# COG1, Conserved oligomeric Golgi complex subunit 1, Sus scrofa [A0A286ZIG9]

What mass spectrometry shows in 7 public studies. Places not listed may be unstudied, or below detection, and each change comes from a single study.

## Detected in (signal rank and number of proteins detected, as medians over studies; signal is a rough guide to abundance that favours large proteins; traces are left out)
* pituitary gland; no. 1700 of 6400 (1 study)
* ileum; no. 1300 of 3300 (1 study)
* duodenum; no. 1700 of 3500 (1 study)
* stomach pylorus; no. 1700 of 3000 (1 study)
* pancreas; no. 2600 of 6500 (2 studies, 2500 to 2700)
* stomach fundus; no. 1600 of 2400 (1 study)
* liver; no. 3000 of 5600 (1 study)
* pancreatic ductal organoids; no. 4400 of 8300 (1 study)
* anterior pituitary cells; no. 4300 of 6400 (1 study)